Protein groES (LOC100306384), Glycine max

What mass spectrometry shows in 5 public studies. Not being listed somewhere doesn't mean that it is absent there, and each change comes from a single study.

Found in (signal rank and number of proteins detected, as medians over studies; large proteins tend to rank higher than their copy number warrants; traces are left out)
  alternative protein food	#550 of 4300 (1 study)
  leaf	#550 of 1900 (1 study)
  root	#970 of 5500 (1 study)
  seed	#1000 of 3500 (1 study)
  radicle	#1900 of 3100 (1 study)